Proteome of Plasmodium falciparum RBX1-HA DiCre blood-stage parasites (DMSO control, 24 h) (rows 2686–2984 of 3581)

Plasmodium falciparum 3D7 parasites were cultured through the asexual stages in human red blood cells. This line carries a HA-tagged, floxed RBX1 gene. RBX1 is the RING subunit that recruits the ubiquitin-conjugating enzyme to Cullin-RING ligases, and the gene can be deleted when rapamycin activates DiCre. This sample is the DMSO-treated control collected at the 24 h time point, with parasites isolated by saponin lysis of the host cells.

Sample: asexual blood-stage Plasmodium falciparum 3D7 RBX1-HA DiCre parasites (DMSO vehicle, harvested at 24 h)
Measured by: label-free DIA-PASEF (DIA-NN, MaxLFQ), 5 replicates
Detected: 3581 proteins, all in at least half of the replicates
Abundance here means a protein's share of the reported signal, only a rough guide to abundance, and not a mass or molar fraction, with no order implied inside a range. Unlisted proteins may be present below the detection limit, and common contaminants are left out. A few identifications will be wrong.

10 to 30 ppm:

| Gene | Protein |
| --- | --- |
| CERLI1 | Rhoptry surface protein CERLI1 |
| COQ4 | Ubiquinone biosynthesis protein COQ4 homolog, mitochondrial |
| CyRPA | Cysteine-rich protective antigen |
| DXR | 1-deoxy-D-xylulose 5-phosphate reductoisomerase, apicoplastic |
| IscA1 | Iron-sulfur assembly protein IscA1 |
| Isd11 | Protein Isd11 |
| O96139 |  |
| PF3D7_0103100 | Vacuolar protein sorting-associated protein 51, putative |
| PF3D7_0105500 | Uncharacterized protein |
| PF3D7_0111000 | Kinesin-like protein KIN-8B |
| PF3D7_0112900 | Uncharacterized protein |
| PF3D7_0203300 | ERCC1 nucleotide excision repair protein, putative |
| PF3D7_0205700.2 | RNA-binding protein, putative |
| PF3D7_0213000 | Uncharacterized protein |
| PF3D7_0216200 | DNA/RNA-binding protein Alba-like domain-containing protein |
| PF3D7_0219100 | Saccharopine dehydrogenase, putative |
| PF3D7_0220700 | Exported protein (Hyp9) |
| PF3D7_0303400 | Palmitoyltransferase |
| PF3D7_0305100 | Uncharacterized protein |
| PF3D7_0307800 | PDZ domain-containing protein |
| PF3D7_0308100 | Zinc finger protein, putative |
| PF3D7_0310000 | 50S ribosomal protein L9, apicoplast, putative |
| PF3D7_0312100 | RING-type E3 ubiquitin transferase |
| PF3D7_0313700.1 | Fusion protein |
| PF3D7_0314600 | CBF1-interacting co-repressor CIR N-terminal domain-containing protein |
| PF3D7_0316200 | Uncharacterized protein |
| PF3D7_0316400 | CS domain-containing protein |
| PF3D7_0318600 | Cleavage and polyadenylation specificity factor, putative |
| PF3D7_0321100 | Uncharacterized protein |
| PF3D7_0322700 | Uncharacterized protein |
| PF3D7_0401900 | Acyl-CoA synthetase |
| PF3D7_0403400 | C2H2-type domain-containing protein |
| PF3D7_0403500 | ubiquitinyl hydrolase 1 |
| PF3D7_0406700 | Protein phosphatase 1 regulatory subunit 21 N-terminal domain-containing protein |
| PF3D7_0408100 | Uncharacterized protein |
| PF3D7_0408400 | Uncharacterized protein |
| PF3D7_0411800 | Uncharacterized protein |
| PF3D7_0413800 | 50S ribosomal protein L10, putative |
| PF3D7_0414200.1 | Calmodulin |
| PF3D7_0414600 | Acylated pleckstrin-homology domain-containing protein, putative |
| PF3D7_0415200 | Uncharacterized protein |
| PF3D7_0416300 | DNA helicase MCM9, putative |
| PF3D7_0416500 | Repressor of RNA polymerase III transcription MAF1 |
| PF3D7_0418100 | Protein SOC1, putative |
| PF3D7_0422300 | Tubulin alpha chain |
| PF3D7_0422800 | Serpentine receptor, putative |
| PF3D7_0424200 | Reticulocyte binding protein homologue 4 |
| PF3D7_0502200 | Protein Mpv17, putative |
| PF3D7_0505400 | Uncharacterized protein |
| PF3D7_0508900 | Uncharacterized protein |
| PF3D7_0509600 | asparagine--tRNA ligase |
| PF3D7_0511300 | MORN repeat protein, putative |
| PF3D7_0515200 | Uncharacterized protein |
| PF3D7_0515900 | NLI interacting factor-like phosphatase, putative |
| PF3D7_0516300 | tRNA pseudouridine synthase, putative |
| PF3D7_0525600 | RNA methyltransferase, putative |
| PF3D7_0526400 | Uncharacterized protein |
| PF3D7_0528600 | Uncharacterized protein |
| PF3D7_0530700 | Methyltransferase domain-containing protein |
| PF3D7_0531200 | Ribosomal protein S16, mitochondrial, putative |
| PF3D7_0532500 | Fam-b protein |
| PF3D7_0603700 | phenylalanine--tRNA ligase |
| PF3D7_0608000 | methylated diphthine methylhydrolase |
| PF3D7_0608200 | Uncharacterized protein |
| PF3D7_0609200 | Citrate synthase-like protein, putative |
| PF3D7_0609300 | Uncharacterized protein |
| PF3D7_0612600 | Cytoplasmic tRNA 2-thiolation protein 1 |
| PF3D7_0613900 | Myosin E, putative |
| PF3D7_0615300 | GPI-anchored wall transfer protein 1, putative |
| PF3D7_0615900 | Protein phosphatase, putative |
| PF3D7_0618100 | Uncharacterized protein |
| PF3D7_0620100 | ATP synthase-associated protein, putative |
| PF3D7_0620300 | Uncharacterized protein |
| PF3D7_0620700 | DnaJ protein, putative |
| PF3D7_0622400 | Uncharacterized protein |
| PF3D7_0622500 | 16S rRNA (uracil(1498)-N(3))-methyltransferase |
| PF3D7_0622900 | AP2 domain transcription factor AP2Tel |
| PF3D7_0704900 | Peptide chain release factor 2 |
| PF3D7_0707800 | RAP protein, putative |
| PF3D7_0709200 | Glutaredoxin-like protein |
| PF3D7_0709400 | Cg7 protein |
| PF3D7_0713800 | Negative elongation factor A, putative |
| PF3D7_0713900 | Uncharacterized protein |
| PF3D7_0715300 | Calcium/calmodulin-dependent protein kinase, putative |
| PF3D7_0716400 | Transcription initiation factor IIA subunit 1, putative |
| PF3D7_0719500 | LEM3/CDC50 family protein, putative |
| PF3D7_0719800 | Uncharacterized protein |
| PF3D7_0722000 | RanBP2-type domain-containing protein |
| PF3D7_0724600 | Protein kinase, putative |
| PF3D7_0726700 | Uncharacterized protein |
| PF3D7_0727100 | Uncharacterized protein |
| PF3D7_0727300 | DNA (Cytosine-5)-methyltransferase |
| PF3D7_0727500 | mTERF domain-containing protein, putative |
| PF3D7_0801700 | Sentrin-specific protease 2, putative |
| PF3D7_0802100 | AP2 domain transcription factor, putative |
| PF3D7_0802500 | Inositol 5-phosphatase, putative |
| PF3D7_0806200 | Dpy-19-like C-mannosyltransferase, putative |
| PF3D7_0809600 | separase |
| PF3D7_0815300 | FAD-dependent monooxygenase, putative |
| PF3D7_0816700 | Trafficking protein particle complex subunit 2-like protein, putative |
| PF3D7_0823000 | Serine/threonine protein kinase VPS15, putative |
| PF3D7_0826300 | SPRY domain, putative |
| PF3D7_0826600 | SNARE protein, putative |
| PF3D7_0829400 | Prolyl 4-hydroxylase subunit alpha, putative |
| PF3D7_0830900 | Plasmodium RESA N-terminal domain-containing protein |
| PF3D7_0831200 | DnaJ protein, putative |
| PF3D7_0831500 | Plasmodium RESA N-terminal domain-containing protein |
| PF3D7_0901700 | Uncharacterized protein |
| PF3D7_0906000 | Exoribonuclease II |
| PF3D7_0906300 | Maf-like protein, putative |
| PF3D7_0906700 | Leucine-rich repeat protein |
| PF3D7_0908300.2 | THH1/TOM1/TOM3 domain-containing protein |
| PF3D7_0909700 | FHA domain protein, putative |
| PF3D7_0910600 | SNARE protein |
| PF3D7_0914100 | Uncharacterized protein |
| PF3D7_0915300 | Heptatricopeptide repeat-containing protein, putative |
| PF3D7_0916900 | Zinc finger protein, putative |
| PF3D7_0918800 | Dihydrouridine synthase, putative |
| PF3D7_0920400 | Uncharacterized protein |
| PF3D7_0920500 | ADP-ribosylation factor, putative |
| PF3D7_0924000 | Patatin-like phospholipase, putative |
| PF3D7_0928700 | Uncharacterized protein |
| PF3D7_0936100 | Early transcribed membrane protein |
| PF3D7_1001800 | Plasmodium RESA N-terminal domain-containing protein |
| PF3D7_1002600 | Uncharacterized protein |
| PF3D7_1004800 | ADP/ATP carrier protein, putative |
| PF3D7_1011100 | Uncharacterized protein |
| PF3D7_1012100 | Uncharacterized protein |
| PF3D7_1015000 | FAD synthase |
| PF3D7_1015700.1 | Tubulin binding cofactor c, putative |
| PF3D7_1017500 | Myosin essential light chain ELC |
| PF3D7_1019500.1 | Uncharacterized protein |
| PF3D7_1019600 | PH domain-containing protein |
| PF3D7_1019700 | Uncharacterized protein |
| PF3D7_1022200 | Uncharacterized protein |
| PF3D7_1023000 | Uncharacterized protein |
| PF3D7_1024600 | RAP protein, putative |
| PF3D7_1028200 | RING zinc finger protein, putative |
| PF3D7_1028700 | Merozoite TRAP-like protein |
| PF3D7_1029300 | Uncharacterized protein |
| PF3D7_1030700 | RNA methyltransferase, putative |
| PF3D7_1031800 | Uncharacterized protein |
| PF3D7_1032300 | Uncharacterized protein |
| PF3D7_1032600 | DUF155 domain-containing protein |
| PF3D7_1034500 | Uncharacterized protein |
| PF3D7_1035400 | Merozoite surface protein 3 |
| PF3D7_1035700 | Duffy binding-like merozoite surface protein |
| PF3D7_1037600 | DNA 3'-5' helicase |
| PF3D7_1038800 | RESA-like protein with PHIST and DnaJ domains |
| PF3D7_1039000 | non-specific serine/threonine protein kinase |
| PF3D7_1107100 | Nucleic acid binding protein, putative |
| PF3D7_1108900 | Tetratricopeptide repeat protein, putative |
| PF3D7_1111900 | ubiquitinyl hydrolase 1 |
| PF3D7_1112100 | Protein kinase domain-containing protein |
| PF3D7_1114400 | RAP protein, putative |
| PF3D7_1114700 | non-specific serine/threonine protein kinase |
| PF3D7_1115200 | Histone-lysine N-methyltransferase SET7 |
| PF3D7_1119100 | tRNA (guanine(9)-N(1))-methyltransferase |
| PF3D7_1125600 | Uncharacterized protein |
| PF3D7_1126100 | Autophagy-related protein 7, putative |
| PF3D7_1127400 | Uncharacterized protein |
| PF3D7_1129500 | A/G-specific adenine glycosylase, putative |
| PF3D7_1136200 | Uncharacterized protein |
| PF3D7_1139700 | NADPH:adrenodoxin oxidoreductase, mitochondrial |
| PF3D7_1140400 | Uncharacterized protein |
| PF3D7_1142300 | Uncharacterized protein |
| PF3D7_1146600 | Oocyst rupture protein 1, putative |
| PF3D7_1147500 | Protein farnesyltransferase subunit beta |
| PF3D7_1149100.2 | Uncharacterized protein |
| PF3D7_1201800 | Cytochrome c oxidase assembly protein COX19, putative |
| PF3D7_1202400 | Peptidyl-prolyl cis-trans isomerase |
| PF3D7_1203100 | Uncharacterized protein |
| PF3D7_1205000 | Uncharacterized protein PF3D7_1205000 |
| PF3D7_1205400 | Kelch domain-containing protein, putative |
| PF3D7_1207600 | tRNA dimethylallyltransferase |
| PF3D7_1208800 | Zinc finger protein, putative |
| PF3D7_1211500 | Mitochondrial ribosomal protein S18, putative |
| PF3D7_1214900 | Uncharacterized protein |
| PF3D7_1216000 | Serine--tRNA ligase, cytoplasmic |
| PF3D7_1220300 | Cell cycle associated protein, putative |
| PF3D7_1220600 | Uncharacterized protein |
| PF3D7_1223500 | Uncharacterized protein |
| PF3D7_1225300 | PIN domain-containing protein |
| PF3D7_1225900 | Uncharacterized protein |
| PF3D7_1226000 | Uncharacterized protein |
| PF3D7_1226500 | Heptatricopeptide repeat and RAP domain-containing protein, putative |
| PF3D7_1227400 | Poly(A) RNA polymerase mitochondrial-like central palm domain-containing protein |
| PF3D7_1229600 | SAP domain-containing protein |
| PF3D7_1230600 | Sun-family protein, putative |
| PF3D7_1235400 | TetQ family GTPase, putative |
| PF3D7_1236300 | Tetratricopeptide repeat protein |
| PF3D7_1240000 | 3-hydroxyisobutyryl-CoA hydrolase |
| PF3D7_1242000 | Sulfhydryl oxidase |
| PF3D7_1242500 | Uncharacterized protein |
| PF3D7_1243000 | Syntaxin, Qa-SNARE family |
| PF3D7_1244700 | Uncharacterized protein |
| PF3D7_1245400 | 50S ribosomal protein L3, mitochondrial, putative |
| PF3D7_1247100 | Uncharacterized protein |
| PF3D7_1247500 | non-specific serine/threonine protein kinase |
| PF3D7_1248600 | GPI transamidase component PIG-S |
| PF3D7_1248800 | Uncharacterized protein |
| PF3D7_1250500 | AP complex subunit sigma |
| PF3D7_1251600 | Uncharacterized protein |
| PF3D7_1252800 | Plasmodium RESA N-terminal domain-containing protein |
| PF3D7_1303300 | Uncharacterized protein |
| PF3D7_1303700 | Tetratricopeptide repeat protein, putative |
| PF3D7_1306700 | Uncharacterized protein |
| PF3D7_1308500 | Uncharacterized protein |
| PF3D7_1310200 | Uncharacterized protein |
| PF3D7_1312200 | Uncharacterized protein |
| PF3D7_1319100 | Ubiquitin carboxyl-terminal hydrolase MINDY, putative |
| PF3D7_1320500 | SNARE protein, putative |
| PF3D7_1320700 | Uncharacterized protein |
| PF3D7_1321100 | Protein kinase domain-containing protein |
| PF3D7_1321300 | Uncharacterized protein |
| PF3D7_1321900 | Uncharacterized protein |
| PF3D7_1322800 | Uncharacterized protein |
| PF3D7_1324300 | Uncharacterized protein |
| PF3D7_1324500 | DEAD box helicase, putative |
| PF3D7_1325900 | Uncharacterized protein |
| PF3D7_1326500 | Uncharacterized protein |
| PF3D7_1326900 | KIF-binding protein |
| PF3D7_1328000 | Inner centromere protein ARK-binding domain-containing protein |
| PF3D7_1330700 | GPI transamidase subunit PIG-U, putative |
| PF3D7_1331100 | DNA polymerase theta, putative |
| PF3D7_1333500 | Uncharacterized protein |
| PF3D7_1336400 | RanBPM and CLTH-like protein, putative |
| PF3D7_1338000 | LMBR1 domain-containing protein, putative |
| PF3D7_1338600 | Uncharacterized protein |
| PF3D7_1338900 | Serine/threonine protein kinase, putative |
| PF3D7_1341600 | Mannosyltransferase |
| PF3D7_1343500 | Uncharacterized protein |
| PF3D7_1344900 | Uncharacterized protein |
| PF3D7_1345300 | Uncharacterized protein |
| PF3D7_1346600 | DUF6827 domain-containing protein |
| PF3D7_1348600 | Uncharacterized protein |
| PF3D7_1350300 | Uncharacterized protein |
| PF3D7_1351700 | Inner membrane complex protein 1f, putative |
| PF3D7_1358400 | Uncharacterized protein |
| PF3D7_1359100 | riboflavin kinase |
| PF3D7_1360300 | Uncharacterized protein |
| PF3D7_1362400 | Calpain |
| PF3D7_1363500 | CCR4 domain-containing protein 2, putative |
| PF3D7_1363700 | indole-3-glycerol-phosphate synthase |
| PF3D7_1369200 | Development protein |
| PF3D7_1369600 | Uncharacterized protein |
| PF3D7_1411900 | P1/s1 nuclease, putative |
| PF3D7_1413400 | 30S ribosomal protein S9, putative |
| PF3D7_1413800 | 2-(3-amino-3-carboxypropyl)histidine synthase subunit 1 |
| PF3D7_1414700 | ubiquitinyl hydrolase 1 |
| PF3D7_1415200 | DNA-directed RNA polymerases I and III subunit RPAC2, putative |
| PF3D7_1416300 | N-acyl-phosphatidylethanolamine-hydrolyzing phospholipase D, putative |
| PF3D7_1417100 | HRDC domain-containing protein |
| PF3D7_1422100 | Large ribosomal subunit protein bL21m |
| PF3D7_1425300 | Uncharacterized protein |
| PF3D7_1425800 | Uncharacterized protein |
| PF3D7_1428100 | WW domain-binding protein 11, putative |
| PF3D7_1428200 | Major facilitator superfamily domain-containing protein, putative |
| PF3D7_1429100 | Apicoplast ribosomal protein L15, putative |
| PF3D7_1430600 | Endonuclease/exonuclease/phosphatase family protein, putative |
| PF3D7_1436700 | Uncharacterized protein |
| PF3D7_1437500 | YrhK domain-containing protein |
| PF3D7_1437600 | Uncharacterized protein |
| PF3D7_1440800 | Major facilitator superfamily domain-containing protein, putative |
| PF3D7_1441000 | Cytoplasmic tRNA 2-thiolation protein 2, putative |
| PF3D7_1441500 | Uncharacterized protein |
| PF3D7_1443000 | Serine/threonine protein kinase |
| PF3D7_1445000 | Prolyl hydroxylase-like protein, putative |
| PF3D7_1445300 | Small ribosomal subunit protein mS29 |
| PF3D7_1448100 | Uncharacterized protein |
| PF3D7_1449100 | CLASP domain-containing protein, putative |
| PF3D7_1449300.1 | B-related factor 1 |
| PF3D7_1449400 | Crossover junction endonuclease MUS81 |
| PF3D7_1449900 | Uncharacterized protein |
| PF3D7_1450300 | NADPH--cytochrome P450 reductase, putative |
| PF3D7_1450500 | Uncharacterized protein |
| PF3D7_1450600 | S-adenosylmethionine-dependent methyltransferase, putative |
| PF3D7_1451300 | E3 SUMO-protein ligase NSE2, putative |
| PF3D7_1454100 | tRNA-intron lyase |
| PF3D7_1457900 | Uncharacterized protein |
| PF3D7_1458500 | Spindle assembly abnormal protein 4, putative |
| PF3D7_1459200 | WD repeat-containing protein, putative |
| PF3D7_1460200 | Uncharacterized protein |
| PF3D7_1465100 | Conserved oligomeric Golgi complex subunit 6, putative |
| PF3D7_1465300 | ribonuclease Z |
| PF3D7_1467200 | WD repeat-containing protein 79, putative |
| PF3D7_1473900 | FMR1-interacting protein 1 conserved domain-containing protein |
| PF3D7_1474300 | DNA repair metallo-beta-lactamase protein, putative |
| PF3D7_1475200 | Helicase-associated domain-containing protein |
| PF3D7_1477700 | Plasmodium RESA N-terminal domain-containing protein |
| PFF0380w | Protein PFF0380w |
| PFF1365c | Putative E3 ubiquitin-protein ligase protein PFF1365c |
| PFS12P | Surface protein P12p |
| PMRT1 | Plasma membrane resident transporter 1 |
| pTKL | Inactive protein tyrosine kinase pTKL |
| Q8ILY1 |  |
| RH1 | Reticulocyte-binding protein homolog 1 |
| SETVS | Variant-silencing SET domain-containing protein |
| Sir2B | NAD-dependent protein deacetylase Sir2B |